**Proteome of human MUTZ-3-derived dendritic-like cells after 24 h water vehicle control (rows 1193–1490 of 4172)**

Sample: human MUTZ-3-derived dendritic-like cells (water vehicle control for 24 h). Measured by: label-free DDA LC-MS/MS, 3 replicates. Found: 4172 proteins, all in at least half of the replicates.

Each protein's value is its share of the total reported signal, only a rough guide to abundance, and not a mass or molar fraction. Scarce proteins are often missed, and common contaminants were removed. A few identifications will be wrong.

1193. RPS21 – Small ribosomal subunit protein eS21 [P63220]  140 ppm
1194. EIF1AX/EIF1AY – Eukaryotic translation initiation factor 1A, X-chromosomal [P47813]  140 ppm
1195. ACAP1 – Arf-GAP with coiled-coil, ANK repeat and PH domain-containing protein 1 [Q15027]  140 ppm
1196. TMEM33 – Transmembrane protein 33 [P57088]  140 ppm
1197. UBLCP1 – Ubiquitin-like domain-containing CTD phosphatase 1 [Q8WVY7]  140 ppm
1198. IGF2BP3 – Insulin-like growth factor 2 mRNA-binding protein 3 [O00425]  140 ppm
1199. GSS – Glutathione synthetase [P48637]  140 ppm
1200. COPS8 – COP9 signalosome complex subunit 8 [Q99627]  140 ppm
1201. DMBX1 – Diencephalon/mesencephalon homeobox protein 1 [Q8NFW5]  140 ppm
1202. NDUFA13 – NADH dehydrogenase [ubiquinone] 1 alpha subcomplex subunit 13 [Q9P0J0]  140 ppm
1203. LMNB2 – Lamin-B2 [Q03252]  140 ppm
1204. PIP4K2B/PIP4K2A – Phosphatidylinositol 5-phosphate 4-kinase type-2 beta [P78356]  140 ppm
1205. SEC22B – Vesicle-trafficking protein SEC22b [O75396]  140 ppm
1206. TAPBP – Tapasin [O15533]  140 ppm
1207. HLA-DPA1 – HLA class II histocompatibility antigen, DP alpha 1 chain [P20036]  140 ppm
1208. ABHD11 – sn-1-specific diacylglycerol lipase ABHD11 [Q8NFV4]  140 ppm
1209. SEC13 – Protein SEC13 homolog [P55735]  140 ppm
1210. TIMMDC1 – Complex I assembly factor TIMMDC1, mitochondrial [Q9NPL8]  140 ppm
1211. EXOSC1 – Exosome complex component CSL4 [Q9Y3B2]  140 ppm
1212. EMB – Embigin [Q6PCB8]  140 ppm
1213. NCF1C/NCF1B/NCF1 – Putative neutrophil cytosol factor 1C [A8MVU1]  140 ppm
1214. SGTA – Small glutamine-rich tetratricopeptide repeat-containing protein alpha [O43765]  140 ppm
1215. ECI1 – Enoyl-CoA delta isomerase 1, mitochondrial [P42126]  140 ppm
1216. IPO7 – Importin-7 [O95373]  140 ppm
1217. FANCD2 – Fanconi anemia group D2 protein [Q9BXW9]  140 ppm
1218. SRSF11 – Serine/arginine-rich splicing factor 11 [Q05519]  140 ppm
1219. NAGA – Alpha-N-acetylgalactosaminidase [P17050]  140 ppm
1220. P4HA1 – Prolyl 4-hydroxylase subunit alpha-1 [P13674]  140 ppm
1221. H1-1/H1-2/H1-4/… – Histone H1.1 [Q02539]  140 ppm
1222. RAB21 – Ras-related protein Rab-21 [Q9UL25]  130 ppm
1223. SNX3 – Sorting nexin-3 [O60493]  130 ppm
1224. DYNLL2/DYNLL1 – Dynein light chain 2, cytoplasmic [Q96FJ2]  130 ppm
1225. CHCHD3 – MICOS complex subunit MIC19 [Q9NX63]  130 ppm
1226. DDX1 – ATP-dependent RNA helicase DDX1 [Q92499]  130 ppm
1227. CASP3 – Caspase-3 [P42574]  130 ppm
1228. NDUFB3 – NADH dehydrogenase [ubiquinone] 1 beta subcomplex subunit 3 [O43676]  130 ppm
1229. POLR2E – DNA-directed RNA polymerases I, II, and III subunit RPABC1 [P19388]  130 ppm
1230. MAN1B1 – Endoplasmic reticulum mannosyl-oligosaccharide 1,2-alpha-mannosidase [Q9UKM7]  130 ppm
1231. UBA2 – SUMO-activating enzyme subunit 2 [Q9UBT2]  130 ppm
1232. SRRM2 – Serine/arginine repetitive matrix protein 2 [Q9UQ35]  130 ppm
1233. HIP1 – Huntingtin-interacting protein 1 [O00291]  130 ppm
1234. UBXN1 – UBX domain-containing protein 1 [Q04323]  130 ppm
1235. H1-2/H1-4/H1-3 – Histone H1.2 [P16403]  130 ppm
1236. TM9SF3 – Transmembrane 9 superfamily member 3 [Q9HD45]  130 ppm
1237. CLTA – Clathrin light chain A [P09496]  130 ppm
1238. MT-CO3 – Cytochrome c oxidase subunit 3 [P00414]  130 ppm
1239. CD81 – CD81 antigen [P60033]  130 ppm
1240. APOBR – Apolipoprotein B receptor [Q0VD83]  130 ppm
1241. HNRNPH2 – Heterogeneous nuclear ribonucleoprotein H2 [P55795]  130 ppm
1242. RBM3 – RNA-binding protein 3 [P98179]  130 ppm
1243. FTSJ3 – pre-rRNA 2'-O-ribose RNA methyltransferase FTSJ3 [Q8IY81]  130 ppm
1244. TM9SF2 – Transmembrane 9 superfamily member 2 [Q99805]  130 ppm
1245. AP2A1 – AP-2 complex subunit alpha-1 [O95782]  130 ppm
1246. SLC7A5 – Large neutral amino acids transporter small subunit 1 [Q01650]  130 ppm
1247. MRPL43 – Large ribosomal subunit protein mL43 [Q8N983]  130 ppm
1248. COPS4 – COP9 signalosome complex subunit 4 [Q9BT78]  130 ppm
1249. MACROH2A1 – Core histone macro-H2A.1 [O75367]  130 ppm
1250. CBLB/CBL – E3 ubiquitin-protein ligase CBL-B [Q13191]  130 ppm
1251. MTCH2 – Mitochondrial carrier homolog 2 [Q9Y6C9]  130 ppm
1252. PMPCA – Mitochondrial-processing peptidase subunit alpha [Q10713]  130 ppm
1253. KCNAB2 – Voltage-gated potassium channel subunit beta-2 [Q13303]  130 ppm
1254. RSU1 – Ras suppressor protein 1 [Q15404]  130 ppm
1255. CSNK2B – Casein kinase II subunit beta [P67870]  130 ppm
1256. IDH1 – Isocitrate dehydrogenase [NADP] cytoplasmic [O75874]  130 ppm
1257. SFXN3 – Sideroflexin-3 [Q9BWM7]  130 ppm
1258. CSNK2A2 – Casein kinase II subunit alpha' [P19784]  130 ppm
1259. HAT1 – Histone acetyltransferase type B catalytic subunit [O14929]  130 ppm
1260. IST1 – IST1 homolog [P53990]  130 ppm
1261. ERH – Enhancer of rudimentary homolog [P84090]  130 ppm
1262. SRRT – Serrate RNA effector molecule homolog [Q9BXP5]  130 ppm
1263. SLC1A5 – Neutral amino acid transporter B(0) [Q15758]  130 ppm
1264. EIF5 – Eukaryotic translation initiation factor 5 [P55010]  130 ppm
1265. AHNAK – Neuroblast differentiation-associated protein AHNAK [Q09666]  130 ppm
1266. FCER1G – High affinity immunoglobulin epsilon receptor subunit gamma [P30273]  130 ppm
1267. MYL9/MYL12B/MYL12A – Myosin regulatory light polypeptide 9 [P24844]  130 ppm
1268. HLA-A/HLA-C – HLA class I histocompatibility antigen, A alpha chain [P04439]  130 ppm
1269. EMC1 – ER membrane protein complex subunit 1 [Q8N766]  130 ppm
1270. TBCB – Tubulin-folding cofactor B [Q99426]  130 ppm
1271. CDK5RAP3 – CDK5 regulatory subunit-associated protein 3 [Q96JB5]  130 ppm
1272. PPP6R1 – Serine/threonine-protein phosphatase 6 regulatory subunit 1 [Q9UPN7]  130 ppm
1273. RAB3GAP2 – Rab3 GTPase-activating protein non-catalytic subunit [Q9H2M9]  130 ppm
1274. STX7 – Syntaxin-7 [O15400]  130 ppm
1275. TBL3 – Transducin beta-like protein 3 [Q12788]  120 ppm
1276. ADSS2 – Adenylosuccinate synthetase isozyme 2 [P30520]  120 ppm
1277. TXNDC17 – Thioredoxin domain-containing protein 17 [Q9BRA2]  120 ppm
1278. SEC31A – Protein transport protein Sec31A [O94979]  120 ppm
1279. CNPY2 – Protein canopy homolog 2 [Q9Y2B0]  120 ppm
1280. NSF – Vesicle-fusing ATPase [P46459]  120 ppm
1281. SCCPDH – Saccharopine dehydrogenase-like oxidoreductase [Q8NBX0]  120 ppm
1282. ACOX1 – Peroxisomal acyl-coenzyme A oxidase 1 [Q15067]  120 ppm
1283. CTSH – Pro-cathepsin H [P09668]  120 ppm
1284. BCAT2 – Branched-chain-amino-acid aminotransferase, mitochondrial [O15382]  120 ppm
1285. SLC29A1 – Equilibrative nucleoside transporter 1 [Q99808]  120 ppm
1286. SEC11A – Signal peptidase complex catalytic subunit SEC11A [P67812]  120 ppm
1287. MAP2K3 – Dual specificity mitogen-activated protein kinase kinase 3 [P46734]  120 ppm
1288. CYBA – Cytochrome b-245 light chain [P13498]  120 ppm
1289. MIDEAS – Mitotic deacetylase-associated SANT domain protein [Q6PJG2]  120 ppm
1290. GRPEL1 – GrpE protein homolog 1, mitochondrial [Q9HAV7]  120 ppm
1291. DENR – Density-regulated protein [O43583]  120 ppm
1292. COPS5 – COP9 signalosome complex subunit 5 [Q92905]  120 ppm
1293. TXNDC12 – Thioredoxin domain-containing protein 12 [O95881]  120 ppm
1294. EEF1A1/EEF1A2 – Elongation factor 1-alpha 1 [P68104]  120 ppm
1295. HSPA1L/HSPA1B/HSPA1A – Heat shock 70 kDa protein 1-like [P34931]  120 ppm
1296. PPP2R2A – Serine/threonine-protein phosphatase 2A 55 kDa regulatory subunit B alpha isoform [P63151]  120 ppm
1297. S100A4 – Protein S100-A4 [P26447]  120 ppm
1298. IRF2BP2 – Interferon regulatory factor 2-binding protein 2 [Q7Z5L9]  120 ppm
1299. GLG1 – Golgi apparatus protein 1 [Q92896]  120 ppm
1300. ERMP1 – Endoplasmic reticulum metallopeptidase 1 [Q7Z2K6]  120 ppm
1301. FHL3 – Four and a half LIM domains protein 3 [Q13643]  120 ppm
1302. PRKAR1A – cAMP-dependent protein kinase type I-alpha regulatory subunit [P10644]  120 ppm
1303. ADSL – Adenylosuccinate lyase [P30566]  120 ppm
1304. CSK – Tyrosine-protein kinase CSK [P41240]  120 ppm
1305. PRPF40A – Pre-mRNA-processing factor 40 homolog A [O75400]  120 ppm
1306. HSPA4L/HSPA4 – Heat shock 70 kDa protein 4L [O95757]  120 ppm
1307. LETM1 – Mitochondrial proton/calcium exchanger protein [O95202]  120 ppm
1308. COPZ1 – Coatomer subunit zeta-1 [P61923]  120 ppm
1309. PNPT1 – Polyribonucleotide nucleotidyltransferase 1, mitochondrial [Q8TCS8]  120 ppm
1310. CAPZA2 – F-actin-capping protein subunit alpha-2 [P47755]  120 ppm
1311. PTGES2 – Prostaglandin E synthase 2 [Q9H7Z7]  120 ppm
1312. SPCS2 – Signal peptidase complex subunit 2 [Q15005]  120 ppm
1313. MRI1 – Methylthioribose-1-phosphate isomerase [Q9BV20]  120 ppm
1314. IDH3A – Isocitrate dehydrogenase [NAD] subunit alpha, mitochondrial [P50213]  120 ppm
1315. NHLRC2 – NHL repeat-containing protein 2 [Q8NBF2]  120 ppm
1316. NCAPH – Condensin complex subunit 2 [Q15003]  120 ppm
1317. MPHOSPH6 – M-phase phosphoprotein 6 [Q99547]  120 ppm
1318. CHERP – Calcium homeostasis endoplasmic reticulum protein [Q8IWX8]  120 ppm
1319. NOMO2/NOMO3/NOMO1 – BOS complex subunit NOMO2 [Q5JPE7]  120 ppm
1320. CERS4 – Ceramide synthase 4 [Q9HA82]  120 ppm
1321. CPOX – Oxygen-dependent coproporphyrinogen-III oxidase, mitochondrial [P36551]  120 ppm
1322. DRG1 – Developmentally-regulated GTP-binding protein 1 [Q9Y295]  120 ppm
1323. MBOAT7 – Membrane-bound acylglycerophosphatidylinositol O-acyltransferase MBOAT7 [Q96N66]  120 ppm
1324. DOCK2 – Dedicator of cytokinesis protein 2 [Q92608]  120 ppm
1325. GRHPR – Glyoxylate reductase/hydroxypyruvate reductase [Q9UBQ7]  120 ppm
1326. SRPRB – Signal recognition particle receptor subunit beta [Q9Y5M8]  120 ppm
1327. EBP – 3-beta-hydroxysteroid-Delta(8),Delta(7)-isomerase [Q15125]  120 ppm
1328. COPS7B – COP9 signalosome complex subunit 7b [Q9H9Q2]  120 ppm
1329. CPT2 – Carnitine O-palmitoyltransferase 2, mitochondrial [P23786]  120 ppm
1330. PSMB10 – Proteasome subunit beta type-10 [P40306]  120 ppm
1331. QTRT1 – Queuine tRNA-ribosyltransferase catalytic subunit 1 [Q9BXR0]  120 ppm
1332. CYBB – NADPH oxidase 2 [P04839]  120 ppm
1333. PTPN2 – Tyrosine-protein phosphatase non-receptor type 2 [P17706]  120 ppm
1334. SH3BGRL – Adapter SH3BGRL [O75368]  120 ppm
1335. ARF6 – ADP-ribosylation factor 6 [P62330]  120 ppm
1336. MYO1F – Unconventional myosin-If [O00160]  120 ppm
1337. METTL16 – RNA N(6)-adenosine-methyltransferase METTL16 [Q86W50]  120 ppm
1338. GCDH – Glutaryl-CoA dehydrogenase, mitochondrial [Q92947]  120 ppm
1339. CIAO1 – Probable cytosolic iron-sulfur protein assembly protein CIAO1 [O76071]  120 ppm
1340. PGM2 – Phosphopentomutase [Q96G03]  120 ppm
1341. ABCF2 – ATP-binding cassette sub-family F member 2 [Q9UG63]  120 ppm
1342. TOM1 – Target of Myb1 membrane trafficking protein [O60784]  120 ppm
1343. EIF5B – Eukaryotic translation initiation factor 5B [O60841]  120 ppm
1344. BDH1 – D-beta-hydroxybutyrate dehydrogenase, mitochondrial [Q02338]  110 ppm
1345. OGT – UDP-N-acetylglucosamine--peptide N-acetylglucosaminyltransferase 110 kDa subunit [O15294]  110 ppm
1346. BTF3L4 – Transcription factor BTF3 homolog 4 [Q96K17]  110 ppm
1347. EMD – Emerin [P50402]  110 ppm
1348. TMEM205 – Transmembrane protein 205 [Q6UW68]  110 ppm
1349. GRK3/GRK2 – G protein-coupled receptor kinase 3 [P35626]  110 ppm
1350. CBX1/CBX3 – Chromobox protein homolog 1 [P83916]  110 ppm
1351. HSP90AB4P – Putative heat shock protein HSP 90-beta 4 [Q58FF6]  110 ppm
1352. LYPLA2 – Acyl-protein thioesterase 2 [O95372]  110 ppm
1353. NUP98 – Nuclear pore complex protein Nup98-Nup96 [P52948]  110 ppm
1354. CTSB – Cathepsin B [P07858]  110 ppm
1355. IDH3G – Isocitrate dehydrogenase [NAD] subunit gamma, mitochondrial [P51553]  110 ppm
1356. SLC38A1 – Sodium-coupled neutral amino acid symporter 1 [Q9H2H9]  110 ppm
1357. NUDCD1 – NudC domain-containing protein 1 [Q96RS6]  110 ppm
1358. ATXN10 – Ataxin-10 [Q9UBB4]  110 ppm
1359. RBM12 – RNA-binding protein 12 [Q9NTZ6]  110 ppm
1360. SAMHD1 – Deoxynucleoside triphosphate triphosphohydrolase SAMHD1 [Q9Y3Z3]  110 ppm
1361. ATL3 – Atlastin-3 [Q6DD88]  110 ppm
1362. NAA50 – N-alpha-acetyltransferase 50 [Q9GZZ1]  110 ppm
1363. TMCO1 – Calcium load-activated calcium channel [Q9UM00]  110 ppm
1364. TCERG1 – Transcription elongation regulator 1 [O14776]  110 ppm
1365. GMFB – Glia maturation factor beta [P60983]  110 ppm
1366. PYCR1 – Pyrroline-5-carboxylate reductase 1, mitochondrial [P32322]  110 ppm
1367. ELOB – Elongin-B [Q15370]  110 ppm
1368. NDUFB5 – NADH dehydrogenase [ubiquinone] 1 beta subcomplex subunit 5, mitochondrial [O43674]  110 ppm
1369. SRP72 – Signal recognition particle subunit SRP72 [O76094]  110 ppm
1370. CDK1 – Cyclin-dependent kinase 1 [P06493]  110 ppm
1371. FARSA – Phenylalanine--tRNA ligase alpha subunit [Q9Y285]  110 ppm
1372. SF1 – Splicing factor 1 [Q15637]  110 ppm
1373. WASHC5 – WASH complex subunit 5 [Q12768]  110 ppm
1374. EPB41L3/EPB41L2 – Band 4.1-like protein 3 [Q9Y2J2]  110 ppm
1375. SKIC2/EEF2 – Superkiller complex protein 2 [Q15477]  110 ppm
1376. HSPA14 – Heat shock 70 kDa protein 14 [Q0VDF9]  110 ppm
1377. LPCAT2 – Lysophosphatidylcholine acyltransferase 2 [Q7L5N7]  110 ppm
1378. PPP3CA – Protein phosphatase 3 catalytic subunit alpha [Q08209]  110 ppm
1379. TMEM70 – Transmembrane protein 70, mitochondrial [Q9BUB7]  110 ppm
1380. LANCL1 – Glutathione S-transferase LANCL1 [O43813]  110 ppm
1381. PIN1 – Peptidyl-prolyl cis-trans isomerase NIMA-interacting 1 [Q13526]  110 ppm
1382. NDUFV2 – NADH dehydrogenase [ubiquinone] flavoprotein 2, mitochondrial [P19404]  110 ppm
1383. PDXDC1 – Pyridoxal-dependent decarboxylase domain-containing protein 1 [Q6P996]  110 ppm
1384. SCO1 – Protein SCO1 homolog, mitochondrial [O75880]  110 ppm
1385. YME1L1 – ATP-dependent zinc metalloprotease YME1L1 [Q96TA2]  110 ppm
1386. IGFBP2 – Insulin-like growth factor-binding protein 2 [P18065]  110 ppm
1387. TTLL12 – Tubulin--tyrosine ligase-like protein 12 [Q14166]  110 ppm
1388. GHITM – Growth hormone-inducible transmembrane protein [Q9H3K2]  110 ppm
1389. NOP58 – Nucleolar protein 58 [Q9Y2X3]  110 ppm
1390. MTA2 – Metastasis-associated protein MTA2 [O94776]  110 ppm
1391. CYP2S1 – Cytochrome P450 2S1 [Q96SQ9]  110 ppm
1392. TPR – Nucleoprotein TPR [P12270]  110 ppm
1393. LANCL2 – LanC-like protein 2 [Q9NS86]  110 ppm
1394. LARP4 – La-related protein 4 [Q71RC2]  110 ppm
1395. SUPT6H – Transcription elongation factor SPT6 [Q7KZ85]  110 ppm
1396. PPID – Peptidyl-prolyl cis-trans isomerase D [Q08752]  110 ppm
1397. GET3 – ATPase GET3 [O43681]  110 ppm
1398. SYNGR2 – Synaptogyrin-2 [O43760]  110 ppm
1399. DCTN1 – Dynactin subunit 1 [Q14203]  110 ppm
1400. MTAP – S-methyl-5'-thioadenosine phosphorylase [Q13126]  110 ppm
1401. PPM1G – Protein phosphatase 1G [O15355]  110 ppm
1402. GMPPB – Mannose-1-phosphate guanylyltransferase catalytic subunit beta [Q9Y5P6]  110 ppm
1403. TBXAS1 – Thromboxane-A synthase [P24557]  110 ppm
1404. NDUFA10 – NADH dehydrogenase [ubiquinone] 1 alpha subcomplex subunit 10, mitochondrial [O95299]  110 ppm
1405. BZW2 – eIF5-mimic protein 1 [Q9Y6E2]  110 ppm
1406. PHGDH – D-3-phosphoglycerate dehydrogenase [O43175]  110 ppm
1407. PPP5C – Serine/threonine-protein phosphatase 5 [P53041]  110 ppm
1408. NIT2 – Omega-amidase NIT2 [Q9NQR4]  110 ppm
1409. CCAR1 – Cell division cycle and apoptosis regulator protein 1 [Q8IX12]  110 ppm
1410. COPS6 – COP9 signalosome complex subunit 6 [Q7L5N1]  110 ppm
1411. SART3 – Spliceosome associated factor 3, U4/U6 recycling protein [Q15020]  110 ppm
1412. DBN1 – Drebrin [Q16643]  110 ppm
1413. DGKZ – Diacylglycerol kinase zeta [Q13574]  110 ppm
1414. PCIF1 – mRNA (2'-O-methyladenosine-N(6)-)-methyltransferase [Q9H4Z3]  110 ppm
1415. CYCS – Cytochrome c [P99999]  110 ppm
1416. TMED7/TICAM2 – Transmembrane emp24 domain-containing protein 7 [Q9Y3B3]  110 ppm
1417. MYO9B – Unconventional myosin-IXb [Q13459]  110 ppm
1418. ATP6V1H – V-type proton ATPase subunit H [Q9UI12]  110 ppm
1419. ARHGAP45 – Rho GTPase-activating protein 45 [Q92619]  110 ppm
1420. TECR – Very-long-chain enoyl-CoA reductase [Q9NZ01]  110 ppm
1421. DIABLO – Diablo IAP-binding mitochondrial protein [Q9NR28]  110 ppm
1422. DCTPP1 – dCTP pyrophosphatase 1 [Q9H773]  110 ppm
1423. DHCR24 – Delta(24)-sterol reductase [Q15392]  110 ppm
1424. SRRM1 – Serine/arginine repetitive matrix protein 1 [Q8IYB3]  110 ppm
1425. SNRNP40 – U5 small nuclear ribonucleoprotein 40 kDa protein [Q96DI7]  110 ppm
1426. EIF3M – Eukaryotic translation initiation factor 3 subunit M [Q7L2H7]  110 ppm
1427. PRMT5 – Protein arginine N-methyltransferase 5 [O14744]  110 ppm
1428. RAB33B – Ras-related protein Rab-33B [Q9H082]  110 ppm
1429. RAB6A – Ras-related protein Rab-6A [P20340]  110 ppm
1430. COPG2 – Coatomer subunit gamma-2 [Q9UBF2]  110 ppm
1431. EMC6 – ER membrane protein complex subunit 6 [Q9BV81]  110 ppm
1432. PRCP – Lysosomal Pro-X carboxypeptidase [P42785]  110 ppm
1433. NPEPPSL1/NPEPPS – Puromycin-sensitive aminopeptidase-like protein [A6NEC2]  110 ppm
1434. ALDH9A1 – 4-trimethylaminobutyraldehyde dehydrogenase [P49189]  110 ppm
1435. UROD – Uroporphyrinogen decarboxylase [P06132]  110 ppm
1436. IDE – Insulin-degrading enzyme [P14735]  110 ppm
1437. DDB2 – DNA damage-binding protein 2 [Q92466]  110 ppm
1438. AK3 – GTP:AMP phosphotransferase AK3, mitochondrial [Q9UIJ7]  110 ppm
1439. FNBP4 – Formin-binding protein 4 [Q8N3X1]  110 ppm
1440. PACSIN2 – Protein kinase C and casein kinase substrate in neurons protein 2 [Q9UNF0]  110 ppm
1441. VPS26A – Vacuolar protein sorting-associated protein 26A [O75436]  110 ppm
1442. HSPA1B/HSPA1A – Heat shock 70 kDa protein 1B [P0DMV9]  110 ppm
1443. MAPK1 – Mitogen-activated protein kinase 1 [P28482]  110 ppm
1444. HP1BP3 – Heterochromatin protein 1-binding protein 3 [Q5SSJ5]  100 ppm
1445. MAP2K1/MAP2K2 – Dual specificity mitogen-activated protein kinase kinase 1 [Q02750]  100 ppm
1446. PTGS1 – Prostaglandin G/H synthase 1 [P23219]  100 ppm
1447. SAMM50 – Sorting and assembly machinery component 50 homolog [Q9Y512]  100 ppm
1448. TMED5 – Transmembrane emp24 domain-containing protein 5 [Q9Y3A6]  100 ppm
1449. NUP88 – Nuclear pore complex protein Nup88 [Q99567]  100 ppm
1450. RAD23A/RAD23B – UV excision repair protein RAD23 homolog A [P54725]  100 ppm
1451. CRKL – Crk-like protein [P46109]  100 ppm
1452. MRPL27 – Large ribosomal subunit protein bL27m [Q9P0M9]  100 ppm
1453. AIP – AH receptor-interacting protein [O00170]  100 ppm
1454. PPIL1 – Peptidyl-prolyl cis-trans isomerase-like 1 [Q9Y3C6]  100 ppm
1455. RAP1GDS1 – Rap1 GTPase-GDP dissociation stimulator 1 [P52306]  100 ppm
1456. PPIP5K1/PPIP5K2 – Inositol hexakisphosphate and diphosphoinositol-pentakisphosphate kinase 1 [Q6PFW1]  100 ppm
1457. SLC25A10 – Mitochondrial dicarboxylate carrier [Q9UBX3]  100 ppm
1458. PLEK – Pleckstrin [P08567]  100 ppm
1459. TSPO – Translocator protein [P30536]  100 ppm
1460. ERO1A – ERO1-like protein alpha [Q96HE7]  100 ppm
1461. MYBBP1A – Myb-binding protein 1A [Q9BQG0]  100 ppm
1462. ADK – Adenosine kinase [P55263]  100 ppm
1463. RPS6KA1 – Ribosomal protein S6 kinase alpha-1 [Q15418]  100 ppm
1464. RAB8A – Ras-related protein Rab-8A [P61006]  100 ppm
1465. PIH1D1 – PIH1 domain-containing protein 1 [Q9NWS0]  100 ppm
1466. RAVER1 – Ribonucleoprotein PTB-binding 1 [Q8IY67]  100 ppm
1467. VTA1 – Vacuolar protein sorting-associated protein VTA1 homolog [Q9NP79]  100 ppm
1468. XPNPEP1 – Xaa-Pro aminopeptidase 1 [Q9NQW7]  100 ppm
1469. MSH2 – DNA mismatch repair protein Msh2 [P43246]  100 ppm
1470. AGTRAP – Type-1 angiotensin II receptor-associated protein [Q6RW13]  100 ppm
1471. RANBP2 – E3 SUMO-protein ligase RanBP2 [P49792]  100 ppm
1472. GNB4 – Guanine nucleotide-binding protein subunit beta-4 [Q9HAV0]  100 ppm
1473. EFHD1/EFHD2 – EF-hand domain-containing protein D1 [Q9BUP0]  100 ppm
1474. OAT – Ornithine aminotransferase, mitochondrial [P04181]  100 ppm
1475. DR1 – Protein Dr1 [Q01658]  100 ppm
1476. AKT1 – RAC-alpha serine/threonine-protein kinase [P31749]  100 ppm
1477. MT-ND5 – NADH-ubiquinone oxidoreductase chain 5 [P03915]  100 ppm
1478. DNAJC3 – DnaJ homolog subfamily C member 3 [Q13217]  100 ppm
1479. TSN – Translin [Q15631]  100 ppm
1480. TGFB1 – Transforming growth factor beta-1 proprotein [P01137]  100 ppm
1481. DTYMK – Thymidylate kinase [P23919]  100 ppm
1482. STOM – Stomatin [P27105]  100 ppm
1483. ATP6V1E1 – V-type proton ATPase subunit E 1 [P36543]  100 ppm
1484. COPE – Coatomer subunit epsilon [O14579]  100 ppm
1485. IGF2R – Cation-independent mannose-6-phosphate receptor [P11717]  100 ppm
1486. EIF4G2 – Eukaryotic translation initiation factor 4 gamma 2 [P78344]  100 ppm
1487. GRWD1 – Glutamate-rich WD repeat-containing protein 1 [Q9BQ67]  100 ppm
1488. BCAS2 – Pre-mRNA-splicing factor SPF27 [O75934]  100 ppm
1489. BIN2 – Bridging integrator 2 [Q9UBW5]  100 ppm
1490. PTPA – Serine/threonine-protein phosphatase 2A activator [Q15257]  100 ppm